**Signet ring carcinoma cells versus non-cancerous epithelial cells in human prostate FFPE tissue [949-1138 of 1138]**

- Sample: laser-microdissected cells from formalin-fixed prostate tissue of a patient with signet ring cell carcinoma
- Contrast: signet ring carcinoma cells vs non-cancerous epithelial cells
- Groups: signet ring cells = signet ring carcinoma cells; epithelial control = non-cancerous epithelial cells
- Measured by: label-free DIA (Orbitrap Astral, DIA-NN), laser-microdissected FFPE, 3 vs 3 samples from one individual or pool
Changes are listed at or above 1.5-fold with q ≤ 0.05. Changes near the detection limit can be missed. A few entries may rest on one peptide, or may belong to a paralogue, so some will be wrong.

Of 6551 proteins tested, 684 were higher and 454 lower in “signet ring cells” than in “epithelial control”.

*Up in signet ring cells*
Biglycan (BGN) [P21810]: 1.9-fold; GSK3B-interacting protein (GSKIP) [Q9P0R6]: 1.9-fold; Plasma membrane calcium-transporting ATPase 1 (ATP2B1) [P20020]: 1.9-fold; MAU2 chromatid cohesion factor homolog (MAU2) [Q9Y6X3]: 1.8-fold; RNA-binding protein FUS (FUS) [P35637]: 1.8-fold; Cysteine-rich and transmembrane domain-containing protein 1 (CYSTM1) [Q9H1C7]: 1.8-fold; Protein phosphatase 1G (PPM1G) [O15355]: 1.8-fold; Isoleucine--tRNA ligase, cytoplasmic (IARS1) [P41252]: 1.8-fold; Dynein light chain 1, cytoplasmic (DYNLL1) [P63167]: 1.8-fold; High mobility group protein B2 (HMGB2) [P26583]: 1.8-fold; E3 ubiquitin-protein ligase RNF213 (RNF213) [Q63HN8]: 1.8-fold; mRNA turnover protein 4 homolog (MRTO4) [Q9UKD2]: 1.8-fold; Alpha-mannosidase 2 (MAN2A1) [Q16706]: 1.8-fold; Thioredoxin (TXN) [P10599]: 1.8-fold; U6 snRNA-associated Sm-like protein LSm7 (LSM7) [Q9UK45]: 1.8-fold; Immunity-related GTPase family Q protein (IRGQ) [Q8WZA9]: 1.8-fold; Isocitrate dehydrogenase [NAD] subunit beta, mitochondrial (IDH3B) [O43837]: 1.8-fold; Lymphocyte-specific protein 1 (LSP1) [P33241]: 1.8-fold; TBC1 domain family member 4 (TBC1D4) [O60343]: 1.8-fold; Coiled-coil domain-containing protein 97 (CCDC97) [Q96F63]: 1.8-fold; Ribosomal RNA-processing protein 8 (RRP8) [O43159]: 1.8-fold; Bystin (BYSL) [Q13895]: 1.8-fold; Telomerase RNA component interacting RNase (TRIR) [Q9BQ61]: 1.8-fold; Palmitoyltransferase ZDHHC13 (ZDHHC13) [Q8IUH4]: 1.8-fold; Heat shock protein 75 kDa, mitochondrial (TRAP1) [Q12931]: 1.8-fold; Structural maintenance of chromosomes protein 5 (SMC5) [Q8IY18]: 1.8-fold; Small EDRK-rich factor 2 (SERF2) [P84101]: 1.8-fold; Nitric oxide synthase-interacting protein (NOSIP) [Q9Y314]: 1.8-fold; Tubulin-specific chaperone E (TBCE) [Q15813]: 1.8-fold; Hyaluronan synthase 1 (HAS1) [Q92839]: 1.8-fold.
Transducin beta-like protein 3 (TBL3) [Q12788]: 1.8-fold; Acidic leucine-rich nuclear phosphoprotein 32 family member B (ANP32B) [Q92688]: 1.8-fold; Ribosomal RNA small subunit methyltransferase NEP1 (EMG1) [Q92979]: 1.8-fold; Unconventional prefoldin RPB5 interactor 1 (URI1) [O94763]: 1.8-fold; Ribonuclease H2 subunit A (RNASEH2A) [O75792]: 1.8-fold; Protein SAAL1 (SAAL1) [Q96ER3]: 1.8-fold; Nipped-B-like protein (NIPBL) [Q6KC79]: 1.8-fold; 5'-AMP-activated protein kinase subunit gamma-1 (PRKAG1) [P54619]: 1.8-fold; Cytoskeleton-associated protein 4 (CKAP4) [Q07065]: 1.8-fold; Iron-sulfur cluster transfer protein NUBPL (NUBPL) [Q8TB37]: 1.8-fold; Queuine tRNA-ribosyltransferase accessory subunit 2 (QTRT2) [Q9H974]: 1.8-fold; Actin-related protein 2/3 complex subunit 1B (ARPC1B) [O15143]: 1.8-fold; Endoribonuclease Dicer (DICER1) [Q9UPY3]: 1.8-fold; Succinyl-CoA:3-ketoacid coenzyme A transferase 1, mitochondrial (OXCT1) [P55809]: 1.8-fold; CCA tRNA nucleotidyltransferase 1, mitochondrial (TRNT1) [Q96Q11]: 1.8-fold; Dual specificity mitogen-activated protein kinase kinase 6 (MAP2K6) [P52564]: 1.8-fold; N-alpha-acetyltransferase 10 (NAA10) [P41227]: 1.8-fold; Endonuclease G, mitochondrial (ENDOG) [Q14249]: 1.8-fold; DnaJ homolog subfamily C member 10 (DNAJC10) [Q8IXB1]: 1.8-fold; Poly(A)-specific ribonuclease PARN (PARN) [O95453]: 1.8-fold; Single-stranded DNA-binding protein, mitochondrial (SSBP1) [Q04837]: 1.8-fold; UDP-glucose 4-epimerase (GALE) [Q14376]: 1.8-fold; Peroxisomal 2,4-dienoyl-CoA reductase [(3E)-enoyl-CoA-producing] (DECR2) [Q9NUI1]: 1.7-fold; Dual specificity protein phosphatase 23 (DUSP23) [Q9BVJ7]: 1.7-fold; RUN and FYVE domain-containing protein 1 (RUFY1) [Q96T51]: 1.7-fold; 2-hydroxyacyl-CoA lyase 2 (ILVBL) [A1L0T0]: 1.7-fold; Rho guanine nucleotide exchange factor 16 (ARHGEF16) [Q5VV41]: 1.7-fold; Vesicle-associated membrane protein 7 (VAMP7) [P51809]: 1.7-fold; Isocitrate dehydrogenase [NAD] subunit alpha, mitochondrial (IDH3A) [P50213]: 1.7-fold; CAP-Gly domain-containing linker protein 2 (CLIP2) [Q9UDT6]: 1.7-fold.
RNA-binding protein 3 (RBM3) [P98179]: 1.7-fold; 2-hydroxyacyl-CoA lyase 1 (HACL1) [Q9UJ83]: 1.7-fold; Copine-1 (CPNE1) [Q99829]: 1.7-fold; Protein NEDD1 (NEDD1) [Q8NHV4]: 1.7-fold; Heat shock-related 70 kDa protein 2 (HSPA2) [P54652]: 1.7-fold; Dipeptidyl peptidase 9 (DPP9) [Q86TI2]: 1.7-fold; Alanine--tRNA ligase, mitochondrial (AARS2) [Q5JTZ9]: 1.7-fold; HEAT repeat-containing protein 1 (HEATR1) [Q9H583]: 1.7-fold; Eukaryotic translation initiation factor 6 (EIF6) [P56537]: 1.7-fold; Thioredoxin domain-containing protein 12 (TXNDC12) [O95881]: 1.7-fold; Probable ATP-dependent RNA helicase DDX47 (DDX47) [Q9H0S4]: 1.7-fold; DBIRD complex subunit ZNF326 (ZNF326) [Q5BKZ1]: 1.7-fold; General transcription factor IIF subunit 1 (GTF2F1) [P35269]: 1.7-fold; Protocadherin Fat 3 (FAT3) [Q8TDW7]: 1.7-fold; Pescadillo homolog (PES1) [O00541]: 1.7-fold; DNA mismatch repair protein Msh2 (MSH2) [P43246]: 1.7-fold; Ribosomal RNA processing protein 1 homolog A (RRP1) [P56182]: 1.7-fold; Spermatid perinuclear RNA-binding protein (STRBP) [Q96SI9]: 1.7-fold; Phospholipase A-2-activating protein (PLAA) [Q9Y263]: 1.7-fold; F-actin-uncapping protein LRRC16A (CARMIL1) [Q5VZK9]: 1.7-fold; 5'-AMP-activated protein kinase subunit beta-1 (PRKAB1) [Q9Y478]: 1.7-fold; Ribosome biogenesis protein WDR12 (WDR12) [Q9GZL7]: 1.7-fold; Nuclear cap-binding protein subunit 2 (NCBP2) [P52298]: 1.7-fold; Probable ATP-dependent RNA helicase DDX20 (DDX20) [Q9UHI6]: 1.7-fold; Prefoldin subunit 6 (PFDN6) [O15212]: 1.7-fold; Ubiquitin carboxyl-terminal hydrolase 8 (USP8) [P40818]: 1.7-fold; U3 small nucleolar ribonucleoprotein protein MPP10 (MPHOSPH10) [O00566]: 1.7-fold; Leucine--tRNA ligase, cytoplasmic (LARS1) [Q9P2J5]: 1.7-fold; ATP-dependent RNA helicase DDX54 (DDX54) [Q8TDD1]: 1.7-fold; Vacuolar protein sorting-associated protein VTA1 homolog (VTA1) [Q9NP79]: 1.7-fold.
Glia maturation factor beta (GMFB) [P60983]: 1.7-fold; Prefoldin subunit 2 (PFDN2) [Q9UHV9]: 1.7-fold; Rho guanine nucleotide exchange factor 1 (ARHGEF1) [Q92888]: 1.7-fold; Torsin-1A (TOR1A) [O14656]: 1.7-fold; Angio-associated migratory cell protein (AAMP) [Q13685]: 1.7-fold; Transcription factor BTF3 (BTF3) [P20290]: 1.7-fold; MYG1 exonuclease (MYG1) [Q9HB07]: 1.6-fold; Annexin A4 (ANXA4) [P09525]: 1.6-fold; Transmembrane protein 33 (TMEM33) [P57088]: 1.6-fold; WD repeat-containing protein 1 (WDR1) [O75083]: 1.6-fold; Ubiquitin-associated protein 2-like (UBAP2L) [Q14157]: 1.6-fold; GTP-binding nuclear protein Ran (RAN) [P62826]: 1.6-fold; Ubiquitin recognition factor in ER-associated degradation protein 1 (UFD1) [Q92890]: 1.6-fold; Epiplakin (EPPK1) [P58107]: 1.6-fold; Protein FAM50A (FAM50A) [Q14320]: 1.6-fold; Replication factor C subunit 5 (RFC5) [P40937]: 1.6-fold; Peptidylprolyl isomerase domain and WD repeat-containing protein 1 (PPWD1) [Q96BP3]: 1.6-fold; Polymerase delta-interacting protein 3 (POLDIP3) [Q9BY77]: 1.6-fold; Replication factor C subunit 3 (RFC3) [P40938]: 1.6-fold; RNA-binding protein 28 (RBM28) [Q9NW13]: 1.6-fold; Leucine-rich PPR motif-containing protein, mitochondrial (LRPPRC) [P42704]: 1.6-fold; Histone-lysine N-methyltransferase EHMT1 (EHMT1) [Q9H9B1]: 1.6-fold; Sulfhydryl oxidase 2 (QSOX2) [Q6ZRP7]: 1.6-fold; Mitochondrial import inner membrane translocase subunit TIM44 (TIMM44) [O43615]: 1.6-fold; Plasminogen receptor (KT) (PLGRKT) [Q9HBL7]: 1.6-fold; Tubulin beta-2A chain (TUBB2A) [Q13885]: 1.6-fold; Obg-like ATPase 1 (OLA1) [Q9NTK5]: 1.6-fold; T-complex protein 1 subunit beta (CCT2) [P78371]: 1.6-fold; Eukaryotic translation initiation factor 2 subunit 1 (EIF2S1) [P05198]: 1.6-fold; THO complex subunit 3 (THOC3) [Q96J01]: 1.6-fold.
DNA-directed RNA polymerase I subunit RPA1 (POLR1A) [O95602]: 1.6-fold; Nucleophosmin (NPM1) [P06748]: 1.6-fold; Prefoldin subunit 4 (PFDN4) [Q9NQP4]: 1.6-fold; Origin recognition complex subunit 2 (ORC2) [Q13416]: 1.6-fold; Acylglycerol kinase, mitochondrial (AGK) [Q53H12]: 1.6-fold; 5'-AMP-activated protein kinase catalytic subunit alpha-1 (PRKAA1) [Q13131]: 1.6-fold; Replication factor C subunit 2 (RFC2) [P35250]: 1.6-fold; Protein disulfide-isomerase A4 (PDIA4) [P13667]: 1.6-fold; Endoplasmic reticulum transmembrane helix translocase (ATP13A1) [Q9HD20]: 1.6-fold; Eukaryotic translation initiation factor 2 subunit 3 (EIF2S3) [P41091]: 1.6-fold; T-complex protein 1 subunit alpha (TCP1) [P17987]: 1.6-fold; Neuroplastin (NPTN) [Q9Y639]: 1.5-fold; Y-box-binding protein 1 (YBX1) [P67809]: 1.5-fold; N-alpha-acetyltransferase 16, NatA auxiliary subunit (NAA16) [Q6N069]: 1.5-fold; Heterogeneous nuclear ribonucleoprotein Q (SYNCRIP) [O60506]: 1.5-fold; Serine/threonine-protein phosphatase 4 catalytic subunit (PPP4C) [P60510]: 1.5-fold; Bifunctional phosphoribosylaminoimidazole carboxylase/phosphoribosylaminoimidazole succinocarboxamide synthetase (PAICS) [P22234]: 1.5-fold; Isocitrate dehydrogenase [NAD] subunit gamma, mitochondrial (IDH3G) [P51553]: 1.5-fold; ADP-ribosylation factor-like protein 8B (ARL8B) [Q9NVJ2]: 1.5-fold; T-complex protein 1 subunit delta (CCT4) [P50991]: 1.5-fold; Double-stranded RNA-specific adenosine deaminase (ADAR) [P55265]: 1.5-fold; Tubulin-folding cofactor B (TBCB) [Q99426]: 1.5-fold; Proteasome subunit alpha type-6 (PSMA6) [P60900]: 1.5-fold; T-complex protein 1 subunit theta (CCT8) [P50990]: 1.5-fold; T-complex protein 1 subunit zeta (CCT6A) [P40227]: 1.5-fold; Serine-threonine kinase receptor-associated protein (STRAP) [Q9Y3F4]: 1.5-fold; Eukaryotic translation initiation factor 3 subunit J (EIF3J) [O75822]: 1.5-fold; 14-3-3 protein eta (YWHAH) [Q04917]: 1.5-fold; Calcyclin-binding protein (CACYBP) [Q9HB71]: 1.5-fold.

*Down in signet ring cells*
Calcium-dependent secretion activator 2 (CADPS2) [Q86UW7]: 1.6-fold; EH domain-containing protein 4 (EHD4) [Q9H223]: 1.6-fold; Unconventional myosin-Ie (MYO1E) [Q12965]: 1.6-fold; Glutathione peroxidase 1 (GPX1) [P07203]: 1.6-fold; Double-strand break repair protein MRE11 (MRE11) [P49959]: 1.6-fold; WD repeat-containing protein 13 (WDR13) [Q9H1Z4]: 1.6-fold; Tripeptidyl-peptidase 1 (TPP1) [O14773]: 1.6-fold; ADP-ribosylhydrolase ARH3 (ADPRS) [Q9NX46]: 1.6-fold; General vesicular transport factor p115 (USO1) [O60763]: 1.6-fold; Coatomer subunit gamma-1 (COPG1) [Q9Y678]: 1.6-fold; Selenide, water dikinase 2 (SEPHS2) [Q99611]: 1.6-fold; Selenoprotein M (SELENOM) [Q8WWX9]: 1.6-fold; cAMP-dependent protein kinase type II-alpha regulatory subunit (PRKAR2A) [P13861]: 1.6-fold; Plectin (PLEC) [Q15149]: 1.6-fold.
H/ACA ribonucleoprotein complex subunit 1 (GAR1) [Q9NY12]: 1.6-fold; Heat shock 70 kDa protein 1A (HSPA1A/HSPA1B) [P0DMV8]: 1.6-fold; RAB11-binding protein RELCH (RELCH) [Q9P260]: 1.6-fold; Serine/threonine-protein kinase MARK2 (MARK2) [Q7KZI7]: 1.6-fold; Serine--tRNA ligase, cytoplasmic (SARS1) [P49591]: 1.6-fold; Heterogeneous nuclear ribonucleoprotein U-like protein 2 (HNRNPUL2) [Q1KMD3]: 1.6-fold; Protein HEXIM1 (HEXIM1) [O94992]: 1.6-fold; CD9 antigen (CD9) [P21926]: 1.6-fold; Exopolyphosphatase PRUNE1 (PRUNE1) [Q86TP1]: 1.6-fold; COP9 signalosome complex subunit 5 (COPS5) [Q92905]: 1.6-fold; Vesicle-trafficking protein SEC22b (SEC22B) [O75396]: 1.6-fold; Isovaleryl-CoA dehydrogenase, mitochondrial (IVD) [P26440]: 1.6-fold; Vesicle transport protein USE1 (USE1) [Q9NZ43]: 1.5-fold; Peflin (PEF1) [Q9UBV8]: 1.5-fold.
DDRGK domain-containing protein 1 (DDRGK1) [Q96HY6]: 1.5-fold; Lambda-crystallin homolog (CRYL1) [Q9Y2S2]: 1.5-fold; RUN domain-containing protein 1 (RUNDC1) [Q96C34]: 1.5-fold; Protein S100-A10 (S100A10) [P60903]: 1.5-fold; Methylcrotonoyl-CoA carboxylase subunit alpha, mitochondrial (MCCC1) [Q96RQ3]: 1.5-fold; Mitochondrial amidoxime reducing component 2 (MTARC2) [Q969Z3]: 1.5-fold; Protein S100-A11 (S100A11) [P31949]: 1.5-fold; Migration and invasion enhancer 1 (MIEN1) [Q9BRT3]: 1.5-fold; Ras-related protein Rab-6A (RAB6A) [P20340]: 1.5-fold; Importin subunit alpha-5 (KPNA1) [P52294]: 1.5-fold; Coatomer subunit beta (COPB1) [P53618]: 1.5-fold; E3 ubiquitin-protein ligase LRSAM1 (LRSAM1) [Q6UWE0]: 1.5-fold; Brefeldin A-inhibited guanine nucleotide-exchange protein 2 (ARFGEF2) [Q9Y6D5]: 1.5-fold.